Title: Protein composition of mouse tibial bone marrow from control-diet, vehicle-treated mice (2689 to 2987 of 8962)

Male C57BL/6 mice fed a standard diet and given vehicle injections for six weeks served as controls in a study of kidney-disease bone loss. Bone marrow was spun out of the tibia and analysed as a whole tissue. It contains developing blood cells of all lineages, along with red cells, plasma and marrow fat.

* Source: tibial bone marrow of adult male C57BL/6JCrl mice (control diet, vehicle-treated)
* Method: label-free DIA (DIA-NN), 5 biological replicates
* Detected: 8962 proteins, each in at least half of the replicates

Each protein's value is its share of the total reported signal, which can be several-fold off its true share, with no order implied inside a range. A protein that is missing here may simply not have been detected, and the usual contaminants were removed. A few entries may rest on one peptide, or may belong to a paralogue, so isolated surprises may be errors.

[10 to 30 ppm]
gene	accession	protein name
Aacs	Q9D2R0	Acetoacetyl-CoA synthetase
Abcb7	Q61102	Iron-sulfur clusters transporter ABCB7, mitochondrial
Abhd14b	E9QN99	Putative protein-lysine deacylase ABHD14B
Acox3	Q9EPL9	Peroxisomal acyl-coenzyme A oxidase 3
Acp6	Q8BP40	Lysophosphatidic acid phosphatase type 6
Adgre1	Q61549	Adhesion G protein-coupled receptor E1
Adh1	P00329	Alcohol dehydrogenase 1
Adipoq	Q60994	Adiponectin
Aga	Q64191	N(4)-(beta-N-acetylglucosaminyl)-L-asparaginase
Agfg1	Q8K2K6	Arf-GAP domain and FG repeat-containing protein 1
Aif1	O70200	Allograft inflammatory factor 1
Amfr	Q9R049	E3 ubiquitin-protein ligase AMFR
Anapc7	Q9WVM3	Anaphase-promoting complex subunit 7
Ap1s1	P61967	AP-1 complex subunit sigma-1A
Ap3s1	Q9DCR2	AP-3 complex subunit sigma-1
Apobec2	Q9WV35	C->U-editing enzyme APOBEC-2
Apoo	Q9DCZ4	MICOS complex subunit Mic26
Arhgap15	Q811M1	Rho GTPase-activating protein 15
Arl6	O88848	ADP-ribosylation factor-like protein 6
As3mt	Q91WU5	Arsenite methyltransferase
Atad1	Q9D5T0	Outer mitochondrial transmembrane helix translocase
Atp11b	Q6DFW5	Phospholipid-transporting ATPase IF
Atp1a3	Q6PIC6	Sodium/potassium-transporting ATPase subunit alpha-3
Atp2b1	G5E829	Plasma membrane calcium-transporting ATPase 1
Aurkb	O70126	Aurora kinase B
Bag2	Q91YN9	BAG family molecular chaperone regulator 2
Baz1a	G3UWZ0	Bromodomain adjacent to zinc finger domain 1A
Bcas2	Q9D287	Pre-mRNA-splicing factor SPF27
Bccip	Q9CWI3	BRCA2 and CDKN1A-interacting protein
Bcl2l1	Q64373	Bcl-2-like protein 1
Bgn	P28653	Biglycan
Bicd2	Q921C5	Protein bicaudal D homolog 2
Borcs5	Q9D920	BLOC-1-related complex subunit 5
Braf	P28028	Serine/threonine-protein kinase B-raf
C2cd5	Q7TPS5	C2 domain-containing protein 5
C5	P06684	Complement C5
C7	D3YXF5	Complement component C7
Camk1	Q91YS8	Calcium/calmodulin-dependent protein kinase type 1
Carnmt1	Q80UY1	Carnosine N-methyltransferase
Cc2d1b	Q8BRN9	Coiled-coil and C2 domain-containing protein 1B
Ccdc25	Q78PG9	Coiled-coil domain-containing protein 25
Ccdc6	D3YZP9	Coiled-coil domain-containing protein 6
Ccdc88b	Q4QRL3	Coiled-coil domain-containing protein 88B
Cd163	Q2VLH6	Scavenger receptor cysteine-rich type 1 protein M130
Cd37	Q61470	Leukocyte antigen CD37
Cdc42bpb	Q7TT50	Serine/threonine-protein kinase MRCK beta
Cdc73	Q8JZM7	Parafibromin
Cdkn2c	Q60772	Cyclin-dependent kinase 4 inhibitor C
Cfap20	Q8BTU1	Cilia- and flagella-associated protein 20
Cfdp1	O88271	Craniofacial development protein 1
Chdh	Q8BJ64	Choline dehydrogenase, mitochondrial
Chp1	P61022	Calcineurin B homologous protein 1
Chtop	Q9CY57	Chromatin target of PRMT1 protein
Cip2a	Q8BWY9	Protein CIP2A
Cks2	P56390	Cyclin-dependent kinases regulatory subunit 2
Clasp2	Q8BRT1	CLIP-associating protein 2
Cldn5	O54942	Claudin-5
Clec3b	P43025	Tetranectin
Clns1a	Q923F1	Methylosome subunit pICln
Cltb	Q6IRU5	Clathrin light chain B
Clybl	Q8R4N0	Citramalyl-CoA lyase, mitochondrial
Cmtr1	Q9DBC3	Cap-specific mRNA (nucleoside-2'-O-)-methyltransferase 1
Cnih4	Q9CX13	Protein cornichon homolog 4
Cnot3	Q8K0V4	CCR4-NOT transcription complex subunit 3
Cnot9	Q9JKY0	CCR4-NOT transcription complex subunit 9
Coasy	Q9DBL7	Bifunctional coenzyme A synthase
Col4a1	P02463	Collagen alpha-1(IV) chain
Commd2	Q8BXC6	COMM domain-containing protein 2
Cox17	P56394	Cytochrome c oxidase copper chaperone
Cox7a2l	Q61387	Cytochrome c oxidase subunit 7A2-like, mitochondrial
Cox7b	P56393	Cytochrome c oxidase subunit 7B, mitochondrial
Creb1	Q01147	Cyclic AMP-responsive element-binding protein 1
Crk	Q64010	Adapter molecule crk
Cstdc4	B2RV77	Cystatin domain containing 4
Ctnna1	P26231	Catenin alpha-1
Ctps2	P70303	CTP synthase 2
Cyfip2	Q5SQX6	Cytoplasmic FMR1-interacting protein 2
Cyth1	Q9QX11	Cytohesin-1
Dido1	Q8C9B9	Death-inducer obliterator 1
Dnttip2	Q8R2M2	Deoxynucleotidyltransferase terminal-interacting protein 2
Dop1b	Q3UHQ6	Protein DOP1B
Dpf2	Q61103	Zinc finger protein ubi-d4
Dpp4	P28843	Dipeptidyl peptidase 4
Dynll2	Q9D0M5	Dynein light chain 2, cytoplasmic
Ebp	P70245	3-beta-hydroxysteroid-Delta(8),Delta(7)-isomerase
Eea1	Q8BL66	Early endosome antigen 1
Eef1e1	Q9D1M4	Eukaryotic translation elongation factor 1 epsilon-1
Eif1a	Q60872	Eukaryotic translation initiation factor 1A
Eif2b2	Q99LD9	Translation initiation factor eIF2B subunit beta
Eif2s3y	Q9Z0N2	Eukaryotic translation initiation factor 2 subunit 3, Y-linked
Elp1	Q7TT37	Elongator complex protein 1
Emc2	Q9CRD2	ER membrane protein complex subunit 2
Emc3	Q99KI3	ER membrane protein complex subunit 3
Emc7	Q9EP72	Endoplasmic reticulum membrane protein complex subunit 7
Enoph1	Q8BGB7	Enolase-phosphatase E1
Epb41l2	O70318	Band 4.1-like protein 2
Epdr1	Q99M71	Mammalian ependymin-related protein 1
Exoc4	O35382	Exocyst complex component 4
Exosc5	Q9CRA8	Exosome complex component RRP46
F10	O88947	Coagulation factor X
Faf1	P54731	FAS-associated factor 1
Fam136a	Q9CR98	Protein FAM136A
Fam3c	Q91VU0	Protein FAM3C
Fam98a	Q3TJZ6	Protein FAM98A
Fbxo30	Q8BJL1	F-box only protein 30
Fcn2	O70497	Ficolin-2
Fermt2	Q8CIB5	Fermitin family homolog 2
Fscn1	Q61553	Fascin
G3bp2	P97379	Ras GTPase-activating protein-binding protein 2
Gabarap	Q9DCD6	Gamma-aminobutyric acid receptor-associated protein
Gak	Q99KY4	Cyclin-G-associated kinase
Gba1	P17439	Lysosomal acid glucosylceramidase
Gdap2	Q9DBL2	Ganglioside-induced differentiation-associated protein 2
Gid8	Q9D7M1	Glucose-induced degradation protein 8 homolog
Gm20547	B8JJN0	Complement factor B
Gmip	Q6PGG2	GEM-interacting protein
Gss	P51855	Glutathione synthetase
Gstt1	Q64471	Glutathione S-transferase theta-1
Hdgfl2	Q3UMU9	Hepatoma-derived growth factor-related protein 2
Hibch	Q8QZS1	3-hydroxyisobutyryl-CoA hydrolase, mitochondrial
Hmgcs1	Q8JZK9	Hydroxymethylglutaryl-CoA synthase, cytoplasmic
Hook3	Q8BUK6	Protein Hook homolog 3
Hrg	Q9ESB3	Histidine-rich glycoprotein
Hspa2	P17156	Heat shock-related 70 kDa protein 2
Hspa4l	P48722	Heat shock 70 kDa protein 4L
Icam2	P35330	Intercellular adhesion molecule 2
Ifrd2	Q9D8U0	Interferon-related developmental regulator 2
Ighv1-42	A0A075B5V6	Immunoglobulin heavy variable V1-42
Imp3	Q921Y2	U3 small nucleolar ribonucleoprotein protein IMP3
Inpp5b	Q8K337	Type II inositol 1,4,5-trisphosphate 5-phosphatase
Irf3	P70671	Interferon regulatory factor 3
Jade2	Q6ZQF7	E3 ubiquitin-protein ligase Jade-2
Jak1	B1ASP2	Tyrosine-protein kinase
Kdm1a	Q6ZQ88	Lysine-specific histone demethylase 1A
Kpna1	Q60960	Importin subunit alpha-5
Lancl2	Q9JJK2	LanC-like protein 2
Lipe	P54310	Hormone-sensitive lipase
Lsg1	Q3UM18	Large subunit GTPase 1 homolog
Mafk	Q61827	Transcription factor MafK
Map1s	Q8C052	Microtubule-associated protein 1S
Map2k4	P47809	Dual specificity mitogen-activated protein kinase kinase 4
Map3k3	Q61084	Mitogen-activated protein kinase kinase kinase 3
Mapk13	Q9Z1B7	Mitogen-activated protein kinase 13
Marcksl1	P28667	MARCKS-related protein
Max	P28574	Protein max
Mien1	Q9CQ86	Migration and invasion enhancer 1
Mme	Q61391	Neprilysin
Mpc2	Q9D023	Mitochondrial pyruvate carrier 2
Mppe1	Q80XL7	Metallophosphoesterase 1
Msh3	A0A087WQ16	DNA mismatch repair protein
Mtf2	Q02395	Metal-response element-binding transcription factor 2
Mtnd5	P03921	NADH-ubiquinone oxidoreductase chain 5
Mtx2	O88441	Metaxin-2
Mycbp2	Q7TPH6	E3 ubiquitin-protein ligase MYCBP2
Myef2	Q8C854	Myelin expression factor 2
Myot	Q9JIF9	Myotilin
Napg	Q9CWZ7	Gamma-soluble NSF attachment protein
Ncbp2	Q9CQ49	Nuclear cap-binding protein subunit 2
Ndufv3	Q3U422	NADH:ubiquinone oxidoreductase core subunit V3
Nemf	Q8CCP0	Ribosome quality control complex subunit NEMF
Nfkb1	P25799	Nuclear factor NF-kappa-B p105 subunit
Nfx1	B1AY10	Transcriptional repressor NF-X1
Nfyc	P70353	Nuclear transcription factor Y subunit gamma
Nit2	Q9JHW2	Omega-amidase NIT2
Nln	Q91YP2	Neurolysin, mitochondrial
Npepl1	Q6NSR8	Probable aminopeptidase NPEPL1
Nptn	P97300	Neuroplastin
Nubp2	Q9R061	Cytosolic Fe-S cluster assembly factor NUBP2
Nudt3	Q9JI46	Diphosphoinositol polyphosphate phosphohydrolase 1
Nudt4	Q8R2U6	Diphosphoinositol polyphosphate phosphohydrolase 2
Nup107	Q8BH74	Nuclear pore complex protein Nup107
Nup153	E9Q3G8	Nuclear pore complex protein Nup153
Nup98	Q6PFD9	Nuclear pore complex protein Nup98-Nup96
Oas3	Q8VI93	2'-5'-oligoadenylate synthase 3
Odr4	Q4PJX1	Protein odr-4 homolog
Oplah	Q8K010	5-oxoprolinase
Optn	Q8K3K8	Optineurin
Osbpl2	Q8BX94	Oxysterol-binding protein-related protein 2
Osbpl9	A2A8Z1	Oxysterol-binding protein-related protein 9
Oxr1	E9Q0A7	Oxidation resistance protein 1
Pacs1	Q8K212	Phosphofurin acidic cluster sorting protein 1
Padi2	Q08642	Protein-arginine deiminase type-2
Pan2	Q8BGF7	PAN2-PAN3 deadenylation complex catalytic subunit Pan2
Papola	Q61183	Poly(A) polymerase alpha
Pccb	Q99MN9	Propionyl-CoA carboxylase beta chain, mitochondrial
Pdcd11	Q6NS46	Protein RRP5 homolog
Pdk3	Q922H2	[Pyruvate dehydrogenase (acetyl-transferring)] kinase isozyme 3, mitochondrial
Pdxdc1	Q99K01	Pyridoxal-dependent decarboxylase domain-containing protein 1
Pef1	Q8BFY6	Peflin
Pes1	Q9EQ61	Pescadillo homolog
Pgm5	Q8BZF8	Phosphoglucomutase-like protein 5
Phax	Q9JJT9	Phosphorylated adapter RNA export protein
Phka2	Q8BWJ3	Phosphorylase b kinase regulatory subunit alpha, liver isoform
Pias4	Q9JM05	E3 SUMO-protein ligase PIAS4
Pigs	Q6PD26	GPI-anchor transamidase component PIGS
Pik3r1	P26450	Phosphatidylinositol 3-kinase regulatory subunit alpha
Pla2g4a	P47713	Cytosolic phospholipase A2
Plcb2	A3KGF7	1-phosphatidylinositol 4,5-bisphosphate phosphodiesterase beta-2
Plekhf1	Q3TB82	Pleckstrin homology domain-containing family F member 1
Plin4	A0A571BEC9	Perilipin 4
Pnpt1	Q8K1R3	Polyribonucleotide nucleotidyltransferase 1, mitochondrial
Poglut2	Q9JHP7	Protein O-glucosyltransferase 2
Pold2	O35654	DNA polymerase delta subunit 2
Poldip3	Q8BG81	Polymerase delta-interacting protein 3
Pon1	P52430	Serum paraoxonase/arylesterase 1
Ppic	P30412	Peptidyl-prolyl cis-trans isomerase C
Ppil2	Q9D787	RING-type E3 ubiquitin-protein ligase PPIL2
Ppp1r2	Q9DCL8	Protein phosphatase inhibitor 2
Ppp5c	Q60676	Serine/threonine-protein phosphatase 5
Ppt2	O35448	Lysosomal thioesterase PPT2
Prorsd1	Q9D820	Prolyl-tRNA synthetase associated domain-containing protein 1
Prpf4	Q9DAW6	U4/U6 small nuclear ribonucleoprotein Prp4
Ptges2	Q8BWM0	Prostaglandin E synthase 2
Ptpre	P49446	Receptor-type tyrosine-protein phosphatase epsilon
Pts	Q9R1Z7	6-pyruvoyl tetrahydrobiopterin synthase
Pttg1ip	Q8R143	Pituitary tumor-transforming gene 1 protein-interacting protein
Pum2	Q80U58	Pumilio homolog 2
Pus10	Q9D3U0	tRNA pseudouridine synthase Pus10
Pym1	Q8CHP5	Partner of Y14 and mago
Qsox1	Q8BND5	Sulfhydryl oxidase 1
Rab31	Q921E2	Ras-related protein Rab-31
Ranbp10	Q6VN19	Ran-binding protein 10
Rap2b	P61226	Ras-related protein Rap-2b
Rbbp5	Q8BX09	Retinoblastoma-binding protein 5
Rbm12	Q8R4X3	RNA-binding protein 12
Rbm17	Q8JZX4	Splicing factor 45
Rbm27	Q5SFM8	RNA-binding protein 27
Rbm42	Q91V81	RNA-binding protein 42
Rbp4	Q00724	Retinol-binding protein 4
Rcn1	Q05186	Reticulocalbin-1
Rela	Q04207	Transcription factor p65
Rgs14	P97492	Regulator of G-protein signaling 14
Rhob	P62746	Rho-related GTP-binding protein RhoB
Ripk1	Q60855	Receptor-interacting serine/threonine-protein kinase 1
Rnf20	Q5DTM8	E3 ubiquitin-protein ligase BRE1A
Rnmt	Q9D0L8	mRNA cap guanine-N(7) methyltransferase
Rpl37	Q9D823	Large ribosomal subunit protein eL37
Rps6ka5	Q8C050	Ribosomal protein S6 kinase alpha-5
Rras2	P62071	Ras-related protein R-Ras2
Rrp1	P56183	Ribosomal RNA processing protein 1 homolog A
Rrp1b	Q91YK2	Ribosomal RNA processing protein 1 homolog B
Scaf8	Q6DID3	SR-related and CTD-associated factor 8
Septin5	Q9Z2Q6	Septin-5
Serf2	P84102	Small EDRK-rich factor 2
Setd1a	E9PYH6	Histone-lysine N-methyltransferase SETD1A
Shc1	P98083	SHC-transforming protein 1
Slc12a4	Q9JIS8	Solute carrier family 12 member 4
Slc16a3	P57787	Monocarboxylate transporter 4
Slc25a10	Q9QZD8	Mitochondrial dicarboxylate carrier
Smurf1	Q9CUN6	E3 ubiquitin-protein ligase SMURF1
Srbd1	F8WGW3	S1 RNA binding domain 1
Srpk1	O70551	SRSF protein kinase 1
Srprb	P47758	Signal recognition particle receptor subunit beta
Ssna1	Q9JJ94	Microtubule nucleation factor SSNA1
Stat6	P52633	Signal transducer and transcription activator 6
Strn3	Q9ERG2	Striatin-3
Stub1	Q9WUD1	E3 ubiquitin-protein ligase CHIP
Stx4	P70452	Syntaxin-4
Suox	Q8R086	Sulfite oxidase, mitochondrial
Susd2	Q9DBX3	Sushi domain-containing protein 2
Tacc3	Q9JJ11	Transforming acidic coiled-coil-containing protein 3
Taf5l	Q91WQ5	TAF5-like RNA polymerase II p300/CBP-associated factor-associated factor 65 kDa subunit 5L
Tbc1d22a	Q8R5A6	TBC1 domain family member 22A
Tbcd	Q8BYA0	Tubulin-specific chaperone D
Tbcel	Q8C5W3	Tubulin-specific chaperone cofactor E-like protein
Tgfbi	P82198	Transforming growth factor-beta-induced protein ig-h3
Tial1	P70318	Nucleolysin TIAR
Timm17b	Q9Z0V7	Mitochondrial import inner membrane translocase subunit Tim17-B
Timm8b	P62077	Mitochondrial import inner membrane translocase subunit Tim8 B
Timm9	Q9WV98	Mitochondrial import inner membrane translocase subunit Tim9
Tm7sf3	Q9CRG1	Transmembrane 7 superfamily member 3
Tmco1	Q921L3	Calcium load-activated calcium channel
Tmem41a	Q9D8U2	Transmembrane protein 41A
Tmem70	Q921N7	Transmembrane protein 70, mitochondrial
Tmod1	P49813	Tropomodulin-1
Tnpo3	Q6P2B1	Transportin-3
Trir	Q9D735	Telomerase RNA component interacting RNase
Tsc22d1	D3Z0V7	TSC22 domain family protein 1
Tsr1	Q5SWD9	Pre-rRNA-processing protein TSR1 homolog
Uba3	Q8C878	NEDD8-activating enzyme E1 catalytic subunit
Ubr5	A0A2I3BQS6	Ubiquitin protein ligase E3 component n-recognin 5
Unc13d	B2RUP2	Protein unc-13 homolog D
Unc93b1	Q8VCW4	Protein unc-93 homolog B1
Urb1	Q571H0	Nucleolar pre-ribosomal-associated protein 1
Usf2	Q64705	Upstream stimulatory factor 2
Usp24	A0AAG1F6P4	ubiquitinyl hydrolase 1
Utp20	E9QK83	UTP20 small subunit processome component
Vac14	Q80WQ2	Protein VAC14 homolog
Vamp7	P70280	Vesicle-associated membrane protein 7
Vav3	Q9R0C8	Guanine nucleotide exchange factor VAV3
Vps13c	Q8BX70	Intermembrane lipid transfer protein VPS13C
Vps26c	O35075	Vacuolar protein sorting-associated protein 26C
Vrk3	Q8K3G5	Serine/threonine-protein kinase VRK3
Wdr12	Q9JJA4	Ribosome biogenesis protein WDR12
Wipi2	Q80W47	WD repeat domain phosphoinositide-interacting protein 2
Ythdc2	B2RR83	3'-5' RNA helicase YTHDC2
Znf706	Q9D115	Zinc finger protein 706
Znrd2	P56873	Protein ZNRD2
Zpr1	Q62384	Zinc finger protein ZPR1